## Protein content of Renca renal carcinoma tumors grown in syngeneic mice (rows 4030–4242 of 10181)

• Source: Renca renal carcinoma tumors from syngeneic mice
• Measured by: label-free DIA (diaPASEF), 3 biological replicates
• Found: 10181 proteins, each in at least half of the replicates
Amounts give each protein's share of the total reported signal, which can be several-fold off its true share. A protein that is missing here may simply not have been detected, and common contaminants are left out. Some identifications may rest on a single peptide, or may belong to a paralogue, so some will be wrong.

| gene | abundance (ppm) |
| --- | --- |
| Ndufaf4 | 24 |
| Pard3 | 24 |
| Aspa | 24 |
| Tbk1 | 24 |
| Mtmr12 | 24 |
| Man1a1 | 24 |
| Utp20 | 24 |
| Xxylt1 | 24 |
| Ccz1 | 24 |
| Nacc1 | 24 |
| Klhl9 | 24 |
| Ndufa1 | 24 |
| Rmdn1 | 24 |
| Usp19 | 24 |
| Scd4 | 24 |
| Pex3 | 24 |
| Tbce | 24 |
| Ints3 | 24 |
| Ndufaf5 | 24 |
| Ccnk | 24 |
| Reps1 | 24 |
| Msrb3 | 24 |
| Mcfd2 | 24 |
| Retreg3 | 24 |
| Yy1 | 24 |
| Ipo11 | 24 |
| Ldhb | 24 |
| Tigar | 24 |
| Nvl | 24 |
| Ddx54 | 24 |
| Pf4 | 24 |
| Iap | 24 |
| Aldh4a1 | 24 |
| Timp2 | 24 |
| Cd163 | 24 |
| Rps6kc1 | 24 |
| Rfc5 | 24 |
| Ifitm3 | 24 |
| Plxna1 | 24 |
| Hmbs | 24 |
| Fam3a | 24 |
| Abitram | 24 |
| Nudt4 | 24 |
| Wdr74 | 24 |
| Commd1 | 24 |
| Rptor | 24 |
| Mff | 24 |
| Hid1 | 24 |
| Ddx41 | 24 |
| Bcap29 | 24 |
| Ppp1r12b | 24 |
| Rcn3 | 24 |
| Rab27a | 24 |
| Gcnt1 | 24 |
| Mmp3 | 24 |
| Prp4k | 24 |
| Usp16 | 24 |
| Ptpn12 | 24 |
| Frmd8 | 24 |
| Dnajc16 | 24 |
| Prkci | 24 |
| Aldh7a1 | 24 |
| Rbp1 | 24 |
| Git1 | 24 |
| Thyn1 | 24 |
| Sdc1 | 24 |
| Spag7 | 24 |
| Eipr1 | 24 |
| Rabl3 | 24 |
| Cox20 | 24 |
| Ube2c | 24 |
| Rufy2 | 23 |
| Gnptab | 23 |
| Eny2 | 23 |
| Card19 | 23 |
| Larp4b | 23 |
| Kctd15 | 23 |
| Trappc2 | 23 |
| Arhgef15 | 23 |
| Lrrc8a | 23 |
| Ints2 | 23 |
| Plvap | 23 |
| Ube2d1 | 23 |
| Tpbg | 23 |
| Zc3h15 | 23 |
| Septin4 | 23 |
| Efemp2 | 23 |
| Tbcc | 23 |
| Polg | 23 |
| Rbpj | 23 |
| Man2c1 | 23 |
| Tmem209 | 23 |
| Il6ra | 23 |
| Ndufv3 | 23 |
| Tp53bp1 | 23 |
| Vps50 | 23 |
| Tmem18 | 23 |
| Trappc9 | 23 |
| Chmp7 | 23 |
| Gosr1 | 23 |
| Plcb1 | 23 |
| Ikbkg | 23 |
| Dph7 | 23 |
| Cog3 | 23 |
| Atpaf2 | 23 |
| Pold2 | 23 |
| Reep4 | 23 |
| Cherp | 23 |
| Guk1 | 23 |
| Gale | 23 |
| Pcm1 | 23 |
| Mtmr6 | 23 |
| Gtf2e1 | 23 |
| Anln | 23 |
| Selenoo | 23 |
| Wdr44 | 23 |
| C1qa | 23 |
| Cdh13 | 23 |
| Eef2k | 23 |
| Mrps18c | 23 |
| Cbl | 23 |
| Dync2i1 | 23 |
| Ube2q1 | 23 |
| Nnmt | 23 |
| Rab12 | 23 |
| Myh7b | 23 |
| Smad4 | 23 |
| Slc35a1 | 23 |
| Sap30bp | 23 |
| Tmed1 | 23 |
| Dok1 | 23 |
| Sdcbp | 23 |
| Dmap1 | 23 |
| Cdk2ap1/Cdk2ap2 | 23 |
| Ctu2 | 23 |
| Trmt5 | 23 |
| Dhx36 | 23 |
| Tax1bp1 | 23 |
| Plekha2 | 23 |
| Atp7a | 23 |
| Polb | 23 |
| Chaf1a | 23 |
| Rab4a | 23 |
| Naa25 | 23 |
| Fbxo6 | 23 |
| Ca1 | 23 |
| Pop7 | 23 |
| Leprotl1 | 23 |
| Cpxm2 | 23 |
| Ubr2 | 23 |
| Trappc13 | 23 |
| Arhgef10l | 23 |
| Arhgap27 | 22 |
| Papola | 22 |
| Mfap1a/Mfap1b | 22 |
| Tmem263 | 22 |
| Ncapg2 | 22 |
| Hfe | 22 |
| Afg2a | 22 |
| Kntc1 | 22 |
| Mocs1 | 22 |
| Hypk | 22 |
| Sun1 | 22 |
| Prcp | 22 |
| Rcl1 | 22 |
| Rwdd4 | 22 |
| Abcd4 | 22 |
| Dhrsx | 22 |
| Wdr18 | 22 |
| Bax | 22 |
| Lage3 | 22 |
| Ppp1r10 | 22 |
| Enoph1 | 22 |
| Csf1r | 22 |
| Wdr33 | 22 |
| L1cam | 22 |
| Surf6 | 22 |
| Ate1 | 22 |
| Riok3 | 22 |
| Dnajc1 | 22 |
| Luzp1 | 22 |
| Ago1 | 22 |
| Mipep | 22 |
| R3hdm2 | 22 |
| Pgpep1 | 22 |
| Ifi202 | 22 |
| Akt1 | 22 |
| Ppp4r2 | 22 |
| Xrn1 | 22 |
| Prnp | 22 |
| Ppil4 | 22 |
| Dis3l2 | 22 |
| Pxmp4 | 22 |
| Stambpl1 | 22 |
| Trappc6b | 22 |
| Plscr3 | 22 |
| Med17 | 22 |
| Paox | 22 |
| Hscb | 22 |
| Mark3 | 22 |
| Adprs | 22 |
| Irf2bp1 | 22 |
| Prim2 | 22 |
| Atg12 | 22 |
| Ptpn9 | 22 |
| Ehbp1l1 | 22 |
| Ttc27 | 22 |
| Sfxn2 | 22 |
| Rnf123 | 22 |
| Bag5 | 22 |
| Ccr1 | 22 |
| Bccip | 22 |
| Plcb3 | 22 |